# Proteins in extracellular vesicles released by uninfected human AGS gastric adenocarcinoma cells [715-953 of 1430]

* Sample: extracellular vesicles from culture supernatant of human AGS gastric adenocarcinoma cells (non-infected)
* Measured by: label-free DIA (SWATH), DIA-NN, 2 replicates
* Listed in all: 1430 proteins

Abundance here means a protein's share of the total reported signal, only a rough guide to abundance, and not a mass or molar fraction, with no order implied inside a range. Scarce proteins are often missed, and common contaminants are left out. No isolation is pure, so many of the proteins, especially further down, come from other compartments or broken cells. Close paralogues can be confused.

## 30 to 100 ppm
Gene	Name	Known location
ABCF1	ATP-binding cassette sub-family F member 1	cytoplasm and nucleus
ACAT1	Acetyl-CoA acetyltransferase, mitochondrial	mitochondrion
ACP1	Low molecular weight phosphotyrosine protein phosphatase	cytoplasm
ACSL4	Long-chain-fatty-acid--CoA ligase 4	mitochondrion and peroxisome
ADGRE5	Adhesion G protein-coupled receptor E5	cell membrane and secreted
AGO2	Protein argonaute-2	cytoplasm and p-body
AIMP1	Aminoacyl tRNA synthase complex-interacting multifunctional protein 1	nucleus and cytoplasm
AIMP2	Aminoacyl tRNA synthase complex-interacting multifunctional protein 2	cytoplasm and cytosol
AKR7A2	Aflatoxin B1 aldehyde reductase member 2	mitochondrion and Golgi
ALDH9A1	4-trimethylaminobutyraldehyde dehydrogenase	cytoplasm and cytosol
AMIGO2	Amphoterin-induced protein 2	cell membrane and nucleus
ANP32A	Acidic leucine-rich nuclear phosphoprotein 32 family member A	nucleus and cytoplasm
ANXA1	Annexin A1	nucleus and cytoplasm
AP1G1	AP-1 complex subunit gamma-1	Golgi and cytoplasmic vesicle
AP2A2	AP-2 complex subunit alpha-2	cell membrane and membrane
APEX1	DNA repair nuclease/redox regulator APEX1	nucleus and nucleolus
APOBEC3C	DNA dC->dU-editing enzyme APOBEC-3C	nucleus and cytoplasm
AQR	RNA helicase aquarius	nucleus and nucleoplasm
ARF4	ADP-ribosylation factor 4	Golgi and membrane
ARPC1A	Actin-related protein 2/3 complex subunit 1A	cytoplasm and cytoskeleton
ARPC1B	Actin-related protein 2/3 complex subunit 1B	cytoplasm and cytoskeleton
ATP1B3	Sodium/potassium-transporting ATPase subunit beta-3	apical cell membrane and basolateral cell membrane
ATP6V1B2	V-type proton ATPase subunit B, brain isoform	apical cell membrane and melanosome
ATP9A	Probable phospholipid-transporting ATPase IIA	early endosome membrane and recycling endosome membrane
BOLA2	BolA-like protein 2	cytoplasm and nucleus
CA11	Carbonic anhydrase-related protein 11	secreted
CANT1	Soluble calcium-activated nucleotidase 1	endoplasmic reticulum and Golgi
CAPNS1	Calpain small subunit 1	cytoplasm and cell membrane
CASP6	Caspase-6	cytoplasm and nucleus
CCAR2	Cell cycle and apoptosis regulator protein 2	nucleus and cytoplasm
CDC42BPA	Serine/threonine-protein kinase MRCK alpha	cytoplasm and cell projection
CHMP3	Charged multivesicular body protein 3	cytoplasm and cytosol
CHPF	Chondroitin sulfate synthase 2	Golgi and cytoplasm
CLIC4	Chloride intracellular channel protein 4	cytoplasm and cytoskeleton
CNOT1	CCR4-NOT transcription complex subunit 1	cytoplasm and p-body
CNP	2',3'-cyclic-nucleotide 3'-phosphodiesterase	membrane and melanosome
CORO1C	Coronin-1C	cell membrane and cell projection
CPNE3	Copine-3	nucleus and cytoplasm
CRYZ	Quinone oxidoreductase	cytoplasm
CTNND1	Catenin delta-1	cell junction and adherens junction
CUL4A	Cullin-4A	
DCAF7	DDB1- and CUL4-associated factor 7	cytoplasm and nucleus
DCXR	L-xylulose reductase	membrane
DDX3X	ATP-dependent RNA helicase DDX3X	cell membrane and nucleus
DDX46	Probable ATP-dependent RNA helicase DDX46	nucleus and cajal body
DDX6	Probable ATP-dependent RNA helicase DDX6	cytoplasm and p-body
DLG1	Disks large homolog 1	cell membrane and basolateral cell membrane
DNAJA2	DnaJ homolog subfamily A member 2	membrane
DNM2	Dynamin-2	cytoplasm and cytoskeleton
DYNLL1	Dynein light chain 1, cytoplasmic	cytoplasm and cytoskeleton
EFNB2	Ephrin-B2	cell membrane and cell junction
EIF3CL/EIF3C	Eukaryotic translation initiation factor 3 subunit C-like protein	cytoplasm
EIF3F	Eukaryotic translation initiation factor 3 subunit F	cytoplasm
EIF4A3	Eukaryotic initiation factor 4A-III	nucleus and cytoplasm
EPB41L1	Band 4.1-like protein 1	cytoplasm and cytoskeleton
EPHA4	Ephrin type-A receptor 4	cell membrane and cell projection
EPS8L1	Epidermal growth factor receptor kinase substrate 8-like protein 1	cytoplasm
ERBB2	Receptor tyrosine-protein kinase erbB-2	cell membrane and cell projection
ESD	S-formylglutathione hydrolase	cytoplasm and cytoplasmic vesicle
ESYT1	Extended synaptotagmin-1	endoplasmic reticulum and cell membrane
EXOSC2	Exosome complex component RRP4	cytoplasm and nucleus
EXOSC4	Exosome complex component RRP41	cytoplasm and nucleus
FARSB	Phenylalanine--tRNA ligase beta subunit	cytoplasm
FERMT1	Fermitin family homolog 1	cytoplasm and cytoskeleton
FKRP	Ribitol 5-phosphate transferase FKRP	Golgi and secreted
FLOT1	Flotillin-1	cell membrane and endosome
FLOT2	Flotillin-2	cell membrane and membrane
FMNL2	Formin-like protein 2	cytoplasm
GART	Trifunctional purine biosynthetic protein adenosine-3	
GAS6	Growth arrest-specific protein 6	secreted
GET3	ATPase GET3	cytoplasm and endoplasmic reticulum
GLG1	Golgi apparatus protein 1	Golgi and cytoplasm
GLO1	Lactoylglutathione lyase	
GNAQ	Guanine nucleotide-binding protein G(q) subunit alpha	cell membrane and Golgi
GPRC5A	Retinoic acid-induced protein 3	cell membrane and cytoplasmic vesicle membrane
HELZ2	3'-5' exoribonuclease HELZ2	cytoplasm
HEXA	Beta-hexosaminidase subunit alpha	lysosome
HINT1	Adenosine 5'-monophosphoramidase HINT1	cytoplasm and nucleus
HLA-B	HLA class I histocompatibility antigen, B alpha chain	cell membrane and endoplasmic reticulum
HNRNPD	Heterogeneous nuclear ribonucleoprotein D0	nucleus and cytoplasm
HSD17B4	Peroxisomal multifunctional enzyme type 2	peroxisome
HSPA4	Heat shock 70 kDa protein 4	cytoplasm
HSPB1	Heat shock protein beta-1	cytoplasm and nucleus
HSPD1	60 kDa heat shock protein, mitochondrial	mitochondrion
HSPH1	Heat shock protein 105 kDa	cytoplasm
ICAM1	Intercellular adhesion molecule 1	membrane
ILK	Scaffold protein ILK	cell junction and focal adhesion
ITGA5	Integrin alpha-5	cell membrane and cell junction
JUP	Junction plakoglobin	cell junction and adherens junction
KARS1	Lysine--tRNA ligase	cytoplasm and cytosol
KHSRP	Far upstream element-binding protein 2	nucleus and cytoplasm
KIAA1328	Protein hinderin	
KIF5B	Kinesin-1 heavy chain	cytoplasm and cytoskeleton
KLK14	Kallikrein-14	secreted and extracellular space
L1CAM	Neural cell adhesion molecule L1	cell membrane and cell projection
LANCL1	Glutathione S-transferase LANCL1	cytoplasm and cell membrane
LGMN	Legumain	lysosome
LIN7C	Protein lin-7 homolog C	cell membrane and basolateral cell membrane
LIPH	Lipase member H	secreted and cell membrane
LRRC1	Leucine-rich repeat-containing protein 1	cytoplasm and membrane
LSM3	U6 snRNA-associated Sm-like protein LSm3	nucleus
LTBP1	Latent-transforming growth factor beta-binding protein 1	secreted and extracellular space
LTBP4	Latent-transforming growth factor beta-binding protein 4	secreted and extracellular space
LYPLA1	Acyl-protein thioesterase 1	cytoplasm and cell membrane
MAPK1	Mitogen-activated protein kinase 1	cytoplasm and cytoskeleton
MBTPS1	Membrane-bound transcription factor site-1 protease	endoplasmic reticulum and Golgi
MCM2	DNA replication licensing factor MCM2	nucleus and chromosome
MCM5	DNA replication licensing factor MCM5	nucleus and chromosome
MCM7	DNA replication licensing factor MCM7	nucleus and chromosome
MCTS1	Malignant T-cell-amplified sequence 1	cytoplasm
MDH2	Malate dehydrogenase, mitochondrial	mitochondrion
ME2	NAD-dependent malic enzyme, mitochondrial	mitochondrion
MET	Hepatocyte growth factor receptor	membrane and secreted
METRNL	Meteorin-like protein	secreted
MINK1	Misshapen-like kinase 1	cytoplasm and postsynaptic density
MMP1	Interstitial collagenase	secreted and extracellular space
MMP15	Matrix metalloproteinase-15	membrane
MMP7	Matrilysin	secreted and extracellular space
MPST	3-mercaptopyruvate sulfurtransferase	cytoplasm and mitochondrion
MRTO4	mRNA turnover protein 4 homolog	nucleus and nucleolus
MVB12B	Multivesicular body subunit 12B	endosome and late endosome membrane
MYH10	Myosin-10	cell projection and lamellipodium
MYO1B	Unconventional myosin-Ib	
NAA10	N-alpha-acetyltransferase 10	cytoplasm and nucleus
NAGK	N-acetyl-D-glucosamine kinase	
NANS	N-acetylneuraminate-9-phosphate synthase	
NAP1L1	Nucleosome assembly protein 1-like 1	nucleus and melanosome
NAPRT	Nicotinate phosphoribosyltransferase	cytoplasm and cytosol
NCBP1	Nuclear cap-binding protein subunit 1	nucleus and cytoplasm
NIBAN2	Protein Niban 2	cytoplasm and cytosol
NME2P1	Putative nucleoside diphosphate kinase	
NOP58	Nucleolar protein 58	nucleus and nucleolus
NUCB1	Nucleobindin-1	Golgi and cytoplasm
OSGEP	tRNA N6-adenosine threonylcarbamoyltransferase	cytoplasm and nucleus
OTUB1	Ubiquitin thioesterase OTUB1	cytoplasm
PACSIN2	Protein kinase C and casein kinase substrate in neurons protein 2	cytoplasm and cytoskeleton
PCBP2	Poly(rC)-binding protein 2	nucleus and cytoplasm
PCDH1	Protocadherin-1	cell junction and cell membrane
PCMT1	Protein-L-isoaspartate(D-aspartate) O-methyltransferase	cytoplasm and cytosol
PCSK9	Proprotein convertase subtilisin/kexin type 9	cytoplasm and secreted
PCYT2	Ethanolamine-phosphate cytidylyltransferase	
PDCD10	Programmed cell death protein 10	cytoplasm and Golgi
PDXK	Pyridoxal kinase	cytoplasm and cytosol
PFDN2	Prefoldin subunit 2	nucleus and cytoplasm
PFN1	Profilin-1	cytoplasm and cytoskeleton
PLEKHB2	Pleckstrin homology domain-containing family B member 2	recycling endosome membrane
PLEKHN1	Pleckstrin homology domain-containing family N member 1	cell membrane and mitochondrion
PLS3	Plastin-3	cytoplasm
PLXNA2	Plexin-A2	cell membrane
POLR2A	DNA-directed RNA polymerase II subunit RPB1	nucleus and cytoplasm
POR	NADPH--cytochrome P450 reductase	endoplasmic reticulum
PPAT	Amidophosphoribosyltransferase	
PREP	Prolyl endopeptidase	cytoplasm
PRSS22	Brain-specific serine protease 4	secreted
PSMD6	26S proteasome non-ATPase regulatory subunit 6	
PSMD8	26S proteasome non-ATPase regulatory subunit 8	
PUF60	Poly(U)-binding-splicing factor PUF60	nucleus
QTRT1	Queuine tRNA-ribosyltransferase catalytic subunit 1	cytoplasm and mitochondrion
RAB13	Ras-related protein Rab-13	cell membrane and cytoplasmic vesicle membrane
RAB14	Ras-related protein Rab-14	recycling endosome and early endosome membrane
RAB21	Ras-related protein Rab-21	endoplasmic reticulum and Golgi
RAB5C	Ras-related protein Rab-5C	cell membrane and early endosome membrane
RAE1	mRNA export factor RAE1	cytoplasm and nucleus
RALY	RNA-binding protein Raly	nucleus
RAP1A	Ras-related protein Rap-1A	cell membrane and cytoplasm
RAP2C	Ras-related protein Rap-2c	cytoplasm and recycling endosome membrane
RHOB	Rho-related GTP-binding protein RhoB	late endosome membrane and cell membrane
RHOG	Rho-related GTP-binding protein RhoG	cell membrane
RPL23A	Large ribosomal subunit protein uL23	cytoplasm and nucleus
RPL32	Large ribosomal subunit protein eL32	cytoplasm
RPL35	Large ribosomal subunit protein uL29	cytoplasm
RPL37A	Large ribosomal subunit protein eL43	cytoplasm
RPS10	Small ribosomal subunit protein eS10	cytoplasm and nucleus
RRAS2	Ras-related protein R-Ras2	cell membrane and Golgi
RTN3	Reticulon-3	endoplasmic reticulum and Golgi
RTN4	Reticulon-4	endoplasmic reticulum and cell membrane
SCARB1	Scavenger receptor class B member 1	cell membrane and membrane
SCRIB	Protein scribble homolog	cell membrane and cell junction
SEC16A	Protein transport protein Sec16A	endoplasmic reticulum and Golgi
SEC23B	Protein transport protein Sec23B	cytoplasmic vesicle and copii-coated vesicle membrane
SEMA3B	Semaphorin-3B	secreted and endoplasmic reticulum
SEPTIN7	Septin-7	cytoplasm and chromosome
SEPTIN9	Septin-9	cytoplasm and cytoskeleton
SERINC3	Serine incorporator 3	cell membrane and Golgi
SERPINB5	Serpin B5	secreted and extracellular space
SERPINB6	Serpin B6	cytoplasm
SF3B6	Splicing factor 3B subunit 6	nucleus
SFPQ	Splicing factor, proline- and glutamine-rich	nucleus and cytoplasm
SH3BP4	SH3 domain-binding protein 4	membrane and clathrin-coated pit
SH3GL1	Endophilin-A2	cytoplasm and early endosome membrane
SLC35B2	Adenosine 3'-phospho 5'-phosphosulfate transporter 1	Golgi
SLC39A10	Zinc transporter ZIP10	cell membrane and apical cell membrane
SLC7A1	High affinity cationic amino acid transporter 1	cell membrane
SLIT1	Slit homolog 1 protein	secreted
SMARCD2	SWI/SNF-related matrix-associated actin-dependent regulator of chromatin subfamily D member 2	nucleus
SNAP23	Synaptosomal-associated protein 23	cell membrane and synapse
SNRPA	U1 small nuclear ribonucleoprotein A	nucleus
SNX18	Sorting nexin-18	endomembrane system and endosome membrane
SORD	Sorbitol dehydrogenase	mitochondrion and cell projection
SORT1	Sortilin	Golgi and endosome membrane
SPINT1	Kunitz-type protease inhibitor 1	secreted and cytoplasm
SPINT2	Kunitz-type protease inhibitor 2	cell membrane and cytoplasm
SPTAN1	Spectrin alpha chain, non-erythrocytic 1	cytoplasm and cytoskeleton
SRC	Proto-oncogene tyrosine-protein kinase Src	cell membrane and mitochondrion
SSRP1	FACT complex subunit SSRP1	nucleus and nucleolus
SYNGR2	Synaptogyrin-2	cytoplasmic vesicle membrane and cytoplasmic vesicle
THRAP3	Thyroid hormone receptor-associated protein 3	nucleus and nucleoplasm
TM9SF2	Transmembrane 9 superfamily member 2	endosome membrane and Golgi
TMC5	Transmembrane channel-like protein 5	membrane
TMC6	Transmembrane channel-like protein 6	endoplasmic reticulum and Golgi
TNPO1	Transportin-1	cytoplasm and nucleus
TNS4	Tensin-4	cell junction and focal adhesion
TOP2B	DNA topoisomerase 2-beta	nucleus and nucleolus
TP53RK	EKC/KEOPS complex subunit TP53RK	cytoplasm and nucleus
TRMT61A	tRNA (adenine(58)-N(1))-methyltransferase catalytic subunit TRMT61A	nucleus
TSKU	Tsukushi	secreted
TSPAN15	Tetraspanin-15	cell membrane and late endosome membrane
TSPAN9	Tetraspanin-9	membrane
TTLL12	Tubulin--tyrosine ligase-like protein 12	cytoplasm and midbody
TXNDC5	Thioredoxin domain-containing protein 5	endoplasmic reticulum
UBA6	Ubiquitin-like modifier-activating enzyme 6	
UBE2N	Ubiquitin-conjugating enzyme E2 N	nucleus and cytoplasm
UBE2Z	Ubiquitin-conjugating enzyme E2 Z	cytoplasm and nucleus
UBTD1	Ubiquitin domain-containing protein 1	
UFL1	E3 UFM1-protein ligase 1	endoplasmic reticulum and cytoplasm
UPF1	Regulator of nonsense transcripts 1	cytoplasm and p-body
USP14	Ubiquitin carboxyl-terminal hydrolase 14	cytoplasm and cell membrane
USP7	Ubiquitin carboxyl-terminal hydrolase 7	nucleus and cytoplasm
UTP4	U3 small nucleolar RNA-associated protein 4 homolog	nucleus and nucleolus
VBP1	Prefoldin subunit 3	cytoplasm and nucleus
VIL1	Villin-1	cytoplasm and cytoskeleton
WDFY1	WD repeat and FYVE domain-containing protein 1	early endosome
WDR82	WD repeat-containing protein 82	nucleus and chromosome
XPO1	Exportin-1	cytoplasm and nucleus
XPOT	Exportin-T	nucleus and cytoplasm
XRN2	5'-3' exoribonuclease 2	nucleus and nucleolus
YIPF6	Protein YIPF6	Golgi
ZC3HAV1	Zinc finger CCCH-type antiviral protein 1	cytoplasm and nucleus
ZDHHC5	Palmitoyltransferase ZDHHC5	cell membrane and synapse